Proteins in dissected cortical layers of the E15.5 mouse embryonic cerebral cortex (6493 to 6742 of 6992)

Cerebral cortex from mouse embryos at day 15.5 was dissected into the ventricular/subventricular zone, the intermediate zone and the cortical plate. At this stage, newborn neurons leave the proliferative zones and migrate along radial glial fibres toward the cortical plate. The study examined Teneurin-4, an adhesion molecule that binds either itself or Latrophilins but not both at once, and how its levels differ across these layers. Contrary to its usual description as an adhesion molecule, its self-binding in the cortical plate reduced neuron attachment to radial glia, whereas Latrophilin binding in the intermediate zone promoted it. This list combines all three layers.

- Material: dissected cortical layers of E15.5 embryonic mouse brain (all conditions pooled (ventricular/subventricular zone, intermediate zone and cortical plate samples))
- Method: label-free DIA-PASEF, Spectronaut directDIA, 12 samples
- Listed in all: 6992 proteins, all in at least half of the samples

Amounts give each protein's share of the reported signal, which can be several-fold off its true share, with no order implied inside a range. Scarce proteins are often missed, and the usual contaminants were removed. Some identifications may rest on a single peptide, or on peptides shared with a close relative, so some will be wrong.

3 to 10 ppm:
- 4933434E20Rik – Protein C1orf43 homolog [Q8R092]
- Abcd4 – Lysosomal cobalamin transporter ABCD4 [O89016]
- Adcyap1r1 – Pituitary adenylate cyclase-activating polypeptide type I receptor [P70205]
- Adgra3 – Adhesion G protein-coupled receptor A3 [Q7TT36]
- Adprm – Manganese-dependent ADP-ribose/CDP-alcohol diphosphatase [Q99KS6]
- Akap10 – A-kinase anchor protein 10, mitochondrial [O88845]
- Akap5 – A-kinase anchor protein 5 [D3YVF0]
- Alg11 – GDP-Man:Man(3)GlcNAc(2)-PP-Dol alpha-1,2-mannosyltransferase [Q3TZM9]
- Ammecr1 – Nuclear protein AMMECR1 [Q9JHT5]
- Ankrd27 – Ankyrin repeat domain-containing protein 27 [Q3UMR0]
- Ap1ar – AP1AR [E9PYF7]
- Ap4b1 – AP-4 complex subunit beta-1 [Q9WV76]
- Apc2 – Adenomatous polyposis coli protein 2 [Q9Z1K7]
- Apoa2 – Apolipoprotein A-II [P09813]
- Asic1 – Acid-sensing ion channel 1 [Q6NXK8]
- Atr – Non-specific serine/threonine protein kinase [A0A1L1SSL9]
- B2m – Beta-2-microglobulin [P01887]
- Bbs1 – BBSome complex member BBS1 [Q3V3N7]
- Bicd1 – Protein bicaudal D homolog 1 [Q8BR07]
- Bloc1s5 – Biogenesis of lysosome-related organelles complex 1 subunit 5 [Q8R015]
- Bmp2k – BMP-2-inducible protein kinase [Q91Z96]
- Bptf – Bromodomain PHD finger transcription factor [A2A654]
- Btg1 – Protein BTG1 [P62325]
- C9orf72 – Guanine nucleotide exchange factor C9orf72 homolog [Q6DFW0]
- Carmil3 – Capping protein, Arp2/3 and myosin-I linker protein 3 [Q3UFQ8]
- Cbx4 – E3 SUMO-protein ligase CBX4 [O55187]
- Ccdc137 – Coiled-coil domain-containing protein 137 [Q8R0K4]
- Ccdc92 – Coiled-coil domain-containing protein 92 [Q8VDN4]
- Ccnb1 – G2/mitotic-specific cyclin-B1 [P24860]
- Cd109 – CD109 antigen [Q8R422]
- Cdk14 – Cyclin-dependent kinase 14 [O35495]
- Cenpk – Centromere protein K [Q9ESN5]
- Cfap410 – Cilia- and flagella-associated protein 410 [Q8C6G1]
- Chd2 – Chromodomain-helicase-DNA-binding protein 2 [E9PZM4]
- Chst10 – Carbohydrate sulfotransferase 10 [Q6PGK7]
- Chtf18 – Chromosome transmission fidelity protein 18 homolog [Q8BIW9]
- Chuk – Inhibitor of nuclear factor kappa-B kinase subunit alpha [Q60680]
- Ckap2 – Cytoskeleton-associated protein 2 [Q3V1H1]
- Clgn – Calmegin [P52194]
- Cnr1 – Cannabinoid receptor 1 [P47746]
- Cspg5 – Chondroitin sulfate proteoglycan 5 [Q71M36]
- Ctsc – Dipeptidyl peptidase 1 [P97821]
- Cul9 – Cullin-9 [Q80TT8]
- Cyp39a1 – 24-hydroxycholesterol 7-alpha-hydroxylase [Q9JKJ9]
- Cyp46a1 – Cholesterol 24-hydroxylase [Q9WVK8]
- Cyp4f16 – Cytochrome P450 CYP4F16 [Q99N17]
- Cyth1 – Cytohesin-1 [Q9QX11]
- Cyth3 – Cytohesin-3 [O08967]
- Dcxr – L-xylulose reductase [Q91X52]
- Ddhd2 – Triacylglycerol hydrolase DDHD2 [Q80Y98]
- Ddx55 – ATP-dependent RNA helicase DDX55 [Q6ZPL9]
- Dmac2 – Distal membrane-arm assembly complex protein 2 [Q9D7K5]
- Dock8 – Dedicator of cytokinesis protein 8 [Q8C147]
- Draxin – Draxin [Q6PAL1]
- Dsn1 – Kinetochore-associated protein DSN1 homolog [Q9CYC5]
- Eef2k – Eukaryotic elongation factor 2 kinase [O08796]
- Eif4ebp1 – Eukaryotic translation initiation factor 4E-binding protein 1 [Q60876]
- Elovl4 – Very long chain fatty acid elongase 4 [Q9EQC4]
- Epc1 – Enhancer of polycomb homolog 1 [Q8C9X6]
- Ephb3 – Ephrin type-B receptor 3 [P54754]
- Erbb2 – Receptor tyrosine-protein kinase erbB-2 [P70424]
- Ercc5 – DNA excision repair protein ERCC-5 [P35689]
- Ero1b – ERO1-like protein beta [Q8R2E9]
- Etl4 – Enhancer trap locus 4 [D3Z781]
- Etnk1 – Ethanolamine kinase 1 [Q9D4V0]
- Faap100 – Fanconi anemia core complex-associated protein 100 [A2ACJ2]
- Farp2 – FERM, ARHGEF and pleckstrin domain-containing protein 2 [Q91VS8]
- Fastkd5 – FAST kinase domain-containing protein 5, mitochondrial [Q7TMV3]
- Fbxo28 – F-box only protein 28 [Q8BIG4]
- Fem1b – Protein fem-1 homolog B [Q9Z2G0]
- Flcn – Folliculin [Q8QZS3]
- Fmn2 – Formin-2 [Q9JL04]
- Foxn3 – Forkhead box protein N3 [Q499D0]
- Frat1 – Proto-oncogene FRAT1 [P70339]
- Frrs1l – DOMON domain-containing protein FRRS1L [B1AXV0]
- Gabrg2 – Gamma-aminobutyric acid receptor subunit gamma-2 [P22723]
- Gcfc2 – Intron Large complex component GCFC2 [Q8BKT3]
- Gemin8 – Gem-associated protein 8 [Q8BHE1]
- Gpatch1 – G patch domain-containing protein 1 [Q9DBM1]
- Gprasp2 – G-protein coupled receptor-associated sorting protein 2 [Q8BUY8]
- Grin2b – Glutamate receptor ionotropic, NMDA 2B [Q01097]
- Gucy1a1 – Guanylate cyclase soluble subunit alpha-1 [Q9ERL9]
- Gucy1b1 – Guanylate cyclase soluble subunit beta-1 [O54865]
- H2-K1 – H-2 class I histocompatibility antigen, K-K alpha chain [A0A0B4J1G3]
- Herc3 – Hect domain and RLD 3 [A6H6S0]
- Hltf – Helicase-like transcription factor [Q6PCN7]
- Hmgxb4 – HMG box domain-containing 4 [G3UX81]
- Hpcal4 – Hippocalcin-like protein 4 [Q8BGZ1]
- Hsd17b11 – Estradiol 17-beta-dehydrogenase 11 [Q9EQ06]
- Hspa12b – Heat shock 70 kDa protein 12B [Q9CZJ2]
- Ibtk – Inhibitor of Bruton tyrosine kinase [Q6ZPR6]
- Ifrd1 – Interferon-related developmental regulator 1 [P19182]
- Ift52 – Intraflagellar transport protein 52 homolog [Q62559]
- Ighg2b – Immunoglobulin heavy constant gamma 2B [P01867]
- Ilrun – Protein ILRUN [Q3TT38]
- Irak1 – Interleukin-1 receptor-associated kinase 1 [Q62406]
- Itga1 – Integrin alpha-1 [Q3V3R4]
- Itprip – Inositol 1,4,5-trisphosphate receptor-interacting protein [Q3TNL8]
- Jam2 – Junctional adhesion molecule B [Q9JI59]
- Jund – Transcription factor JunD [P15066]
- Kansl3 – KAT8 regulatory NSL complex subunit 3 [A2RSY1]
- Kat14 – Cysteine-rich protein 2-binding protein [Q8CID0]
- Katna1 – Katanin p60 ATPase-containing subunit A1 [Q9WV86]
- Kcnn2 – Small conductance calcium-activated potassium channel protein 2 [P58390]
- Khnyn – Protein KHNYN [Q80U38]
- Kif22 – Kinesin-like protein KIF22 [Q3V300]
- Klhl29 – Kelch-like protein 29 [Q80T74]
- Kmt2a – Histone-lysine N-methyltransferase 2A [P55200]
- Kmt2d – Histone-lysine N-methyltransferase 2D [Q6PDK2]
- Kptn – KICSTOR complex protein kaptin [Q8VCX6]
- Lactb – Serine beta-lactamase-like protein LACTB, mitochondrial [Q9EP89]
- Lamb2 – Laminin subunit beta-2 [Q61292]
- Lipa – Lysosomal acid lipase/cholesteryl ester hydrolase [Q9Z0M5]
- Lmtk2 – Serine/threonine-protein kinase LMTK2 [Q3TYD6]
- Lnx2 – Ligand of Numb protein X 2 [Q91XL2]
- Lpin2 – Phosphatidate phosphatase LPIN2 [Q99PI5]
- Lpp – Lipoma-preferred partner homolog [Q8BFW7]
- Lrrc1 – Leucine-rich repeat-containing protein 1 [Q80VQ1]
- Lsm10 – U7 snRNA-associated Sm-like protein LSm10 [Q8QZX5]
- Ltv1 – Protein LTV1 homolog [Q6NSQ7]
- Lyst – Lysosomal-trafficking regulator [P97412]
- Map3k20 – Mitogen-activated protein kinase kinase kinase 20 [Q9ESL4]
- Mapkap1 – Target of rapamycin complex 2 subunit MAPKAP1 [Q8BKH7]
- Marf1 – Meiosis regulator and mRNA stability factor 1 [Q8BJ34]
- Mast3 – Microtubule-associated serine/threonine-protein kinase 3 [Q3U214]
- Mcts2 – Malignant T-cell-amplified sequence 2 [Q9CQ21]
- Megf10 – Multiple epidermal growth factor-like domains protein 10 [Q6DIB5]
- Mettl2 – tRNA N(3)-cytidine methyltransferase METTL2 [Q8BMK1]
- Mfsd8 – Major facilitator superfamily domain-containing protein 8 [Q8BH31]
- Mgat5 – Alpha-1,6-mannosylglycoprotein 6-beta-N-acetylglucosaminyltransferase A [Q8R4G6]
- Mgst1 – Microsomal glutathione S-transferase 1 [Q91VS7]
- Mier1 – Mesoderm induction early response protein 1 [Q5UAK0]
- Mif4gd – MIF4G domain-containing protein [Q3UBZ5]
- Mmd2 – Monocyte to macrophage differentiation factor 2 [Q8R189]
- Mrtfb – Myocardin-related transcription factor B [P59759]
- Msl1 – Male-specific lethal 1 homolog [Q6PDM1]
- Mthfr – Methylenetetrahydrofolate reductase (NADPH) [Q9WU20]
- Mtmr12 – Myotubularin-related protein 12 [Q80TA6]
- Mtmr14 – Phosphatidylinositol-3,5-bisphosphate 3-phosphatase MTMR14 [Q8VEL2]
- Mtrf1l – Peptide chain release factor 1-like, mitochondrial [Q8BJU9]
- Mul1 – Mitochondrial ubiquitin ligase activator of NFKB 1 [Q8VCM5]
- Nek1 – Serine/threonine-protein kinase Nek1 [P51954]
- Neurl4 – Neuralized-like protein 4 [Q5NCX5]
- Nfxl1 – Nuclear transcription factor, X-box-binding-like 1 [E9PZN0]
- Ngef – Ephexin-1 [Q8CHT1]
- Nid1 – Nidogen-1 [P10493]
- Nlrx1 – NLR family member X1 [Q3TL44]
- Nop53 – Ribosome biogenesis protein NOP53 [Q8BK35]
- Nprl3 – GATOR1 complex protein NPRL3 [Q8VIJ8]
- Nudt22 – Uridine diphosphate glucose pyrophosphatase NUDT22 [Q9DD16]
- Nuf2 – Kinetochore protein Nuf2 [Q99P69]
- Obi1 – ORC ubiquitin ligase 1 [G3X8V5]
- Orc5 – Origin recognition complex subunit 5 [Q9WUV0]
- Otud7b – OTU domain-containing protein 7B [B2RUR8]
- Pcdh19 – Protocadherin-19 [Q80TF3]
- Pcgf2 – Polycomb group RING finger protein 2 [P23798]
- Pecr – Peroxisomal trans-2-enoyl-CoA reductase [Q99MZ7]
- Peg12 – FRAT3 [Q9WVA7]
- Pex16 – Peroxisomal membrane protein PEX16 [Q91XC9]
- Phactr2 – Phosphatase and actin regulator [B1AVN9]
- Phkg2 – Phosphorylase b kinase gamma catalytic chain, liver/testis isoform [Q9DB30]
- Phlpp1 – PH domain leucine-rich repeat-containing protein phosphatase 1 [Q8CHE4]
- Pigb – GPI alpha-1,2-mannosyltransferase 3 [Q9JJQ0]
- Pip5k1a – Phosphatidylinositol 4-phosphate 5-kinase type-1 alpha [P70182]
- Pklr – Pyruvate kinase [G3X925]
- Plekhg2 – Pleckstrin homology domain-containing family G member 2 [Q6KAU7]
- Plekho2 – Pleckstrin homology domain-containing family O member 2 [Q8K124]
- Pms2 – Mismatch repair endonuclease PMS2 [P54279]
- Poglut3 – Protein O-glucosyltransferase 3 [G5E897]
- Ppp1r13l – RelA-associated inhibitor [Q5I1X5]
- Ptar1 – Protein prenyltransferase alpha subunit repeat-containing 1 [A0A494B9V8]
- Ptcd1 – Pentatricopeptide repeat-containing protein 1, mitochondrial [Q8C2E4]
- Ptn – Pleiotrophin [P63089]
- Ptpru – Receptor-type tyrosine-protein phosphatase U [B1AUH1]
- Pus7l – Pseudouridylate synthase PUS7L [Q8CE46]
- Pxdn – Peroxidasin homolog [Q3UQ28]
- Pyurf – Protein preY, mitochondrial [Q9D1C3]
- Rbck1 – RanBP-type and C3HC4-type zinc finger-containing protein 1 [Q9WUB0]
- Rcc1l – RCC1-like G exchanging factor-like protein [Q9CYF5]
- Rgs20 – Regulator of G-protein signaling 20 [Q9QZB1]
- Riok3 – Serine/threonine-protein kinase RIO3 [Q9DBU3]
- Rnf213 – E3 ubiquitin-protein ligase RNF213 [E9Q555]
- Romo1 – Reactive oxygen species modulator 1 [P60603]
- Rpp14 – Ribonuclease P protein subunit p14 [J3QMX0]
- Rprm – Protein reprimo [Q9JJ72]
- Rps6ka6 – Ribosomal protein S6 kinase alpha-6 [Q7TPS0]
- S100a4 – Protein S100-A4 [P07091]
- Scrn3 – Secernin-3 [Q3TMH2]
- Scrt2 – Transcriptional repressor scratch 2 [Q8BTH6]
- Scube1/Scube2 – Signal peptide, CUB and EGF-like domain-containing protein 1 [Q6NZL8]
- Sdhaf4 – Succinate dehydrogenase assembly factor 4, mitochondrial [Q8BTE0]
- Shd – SH2 domain-containing adapter protein D [O88834]
- Sidt2 – SID1 transmembrane family member 2 [Q8CIF6]
- Sipa1l1 – Signal-induced proliferation-associated 1-like protein 1 [Q8C0T5]
- Skp2 – S-phase kinase-associated protein 2 [Q9Z0Z3]
- Slc1a1 – Excitatory amino acid transporter 3 [P51906]
- Slc25a15 – Mitochondrial ornithine transporter 1 [Q9WVD5]
- Slc30a10 – Calcium/manganese antiporter SLC30A10 [Q3UVU3]
- Smg5 – Nonsense-mediated mRNA decay factor SMG5 [Q6ZPY2]
- Smim11 – Small integral membrane protein 11 [Q99J19]
- Smpdl3a – Cyclic GMP-AMP phosphodiesterase SMPDL3A [P70158]
- Sorcs2 – VPS10 domain-containing receptor SorCS2 [Q9EPR5]
- Sp2 – Transcription factor Sp2 [Q9D2H6]
- Sppl2b – Signal peptide peptidase-like 2B [Q3TD49]
- Sstr2 – Somatostatin receptor type 2 [P30875]
- St3gal5 – Lactosylceramide alpha-2,3-sialyltransferase [O88829]
- Stk16 – Serine/threonine-protein kinase 16 [O88697]
- Syngap1 – Ras/Rap GTPase-activating protein SynGAP [F6SEU4]
- Tab3 – TGF-beta-activated kinase 1 and MAP3K7-binding protein 3 [Q571K4]
- Tada3 – Transcriptional adapter 3 [Q8R0L9]
- Tcaf2 – TRPM8 channel-associated factor 2 [Q921K8]
- Tcf12 – Transcription factor 12 [Q61286]
- Tcp11l2 – T-complex protein 11-like protein 2 [Q8K1H7]
- Tfb1m – Dimethyladenosine transferase 1, mitochondrial [Q8JZM0]
- Thra – Thyroid hormone receptor alpha [P63058]
- Tiam1 – Rho guanine nucleotide exchange factor TIAM1 [Q60610]
- Tmem121b – Transmembrane protein 121B [Q99MX7]
- Tmem59 – Transmembrane protein 59 [Q9QY73]
- Tnip1 – TNFAIP3-interacting protein 1 [Q9WUU8]
- Tom1l1 – TOM1-like protein 1 [Q923U0]
- Tox – Thymocyte selection-associated high mobility group box protein TOX [Q66JW3]
- Tpgs1 – Tubulin polyglutamylase complex subunit 1 [Q99MS8]
- Tpgs2 – Tubulin polyglutamylase complex subunit 2 [Q66JT5]
- Tppp3 – Tubulin polymerization-promoting protein family member 3 [Q9CRB6]
- Trappc6a – Trafficking protein particle complex subunit 6A [Q78XR0]
- Trip11 – Thyroid hormone receptor interactor 11 [E9Q512]
- Trip6 – Thyroid receptor-interacting protein 6 [Q9Z1Y4]
- Trub1 – Pseudouridylate synthase TRUB1 [Q8C0D0]
- Tspan7 – Tetraspanin-7 [Q62283]
- Tulp4 – Tubby-related protein 4 [Q9JIL5]
- Txnl4b – Thioredoxin-like protein 4B [Q8BUH1]
- Tyw5 – tRNA wybutosine-synthesizing protein 5 [A2RSX7]
- Ubash3b – Ubiquitin-associated and SH3 domain-containing protein B [Q8BGG7]
- Ube2q2 – Ubiquitin-conjugating enzyme E2 Q2 [Q8K2Z8]
- Uhrf1 – E3 ubiquitin-protein ligase UHRF1 [Q8VDF2]
- Ulk3 – Serine/threonine-protein kinase ULK3 [Q3U3Q1]
- Urb1 – Nucleolar pre-ribosomal-associated protein 1 [Q571H0]
- Usp1 – Ubiquitin carboxyl-terminal hydrolase 1 [Q8BJQ2]
- Vmac – Vimentin-type intermediate filament-associated coiled-coil protein [Q8BP01]
- Wdr41 – WD repeat-containing protein 41 [Q3UDP0]
- Wdtc1 – WD and tetratricopeptide repeats protein 1 [Q80ZK9]
- Wfs1 – Wolframin [P56695]
- Ypel5 – Protein yippee-like 5 [P62700]
- Zc3h7a – Zinc finger CCCH type-containing 7 A [E9PWW6]
- Znf281 – Zinc finger protein 281 [Q99LI5]
- Znf330 – Zinc finger protein 330 [Q922H9]
- Znf346 – Zinc finger protein 346 [Q9R0B7]
- Znf618 – Zinc finger protein 618 [Q80YY7]
- Znf771 – Zinc finger protein 771 [Q8BJ90]
- Znfx1 – NFX1-type zinc finger-containing protein 1 [Q8R151]